## CG12119 – SET and MYND domain containing, arthropod-specific, member 9, isoform A in Drosophila melanogaster [Q9W373]

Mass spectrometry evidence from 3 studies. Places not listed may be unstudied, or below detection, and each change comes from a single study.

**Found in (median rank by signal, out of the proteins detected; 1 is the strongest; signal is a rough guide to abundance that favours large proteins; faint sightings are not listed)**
* female reproductive tract	#200 of 1700 (1 study)
* whole body	#1300 of 3100 (1 study)
* head	#2100 of 5300 (1 study)